Rattus norvegicus Max-like protein X (Mlx)

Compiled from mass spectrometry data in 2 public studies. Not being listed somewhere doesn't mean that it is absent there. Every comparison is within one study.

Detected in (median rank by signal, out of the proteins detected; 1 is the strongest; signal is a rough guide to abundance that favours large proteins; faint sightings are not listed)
- INS-1E cells  no. 2600 of 10000 (1 study)
- INS-1 cells  no. 2000 of 5000 (1 study)

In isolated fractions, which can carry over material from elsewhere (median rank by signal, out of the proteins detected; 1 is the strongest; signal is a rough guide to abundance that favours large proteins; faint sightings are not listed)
- INS-1E cells, cytoplasm  no. 1100 of 6800 (1 study)

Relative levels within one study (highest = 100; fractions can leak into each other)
- fractions of INS-1E cells: cytoplasm 100, whole 28, nucleus 16, membranes 10

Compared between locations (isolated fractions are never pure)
- cytoplasm vs total lysate, in Rattus norvegicus INS-1E cells: 2.5x higher (n=3)
- membrane fraction vs total lysate, in Rattus norvegicus INS-1E cells: 3.4x lower (n=3)
- nucleus vs total lysate, in Rattus norvegicus INS-1E cells: 1.8x lower (n=3)